# Drosophila melanogaster Dmel\CG30069 SAXO downstream of blistered

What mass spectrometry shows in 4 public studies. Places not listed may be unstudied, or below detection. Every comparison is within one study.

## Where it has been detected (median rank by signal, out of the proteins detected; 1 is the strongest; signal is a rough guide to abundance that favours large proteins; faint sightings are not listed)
• whole body [#970 of 4300 (2 studies, 880 to 1100)]
• head [#1400 of 5100 (2 studies, 760 to 1900)]

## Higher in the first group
• salm knockdown vs wild type [indirect flight muscles of adult Drosophila melanogaster]: 1.5-fold (n=2)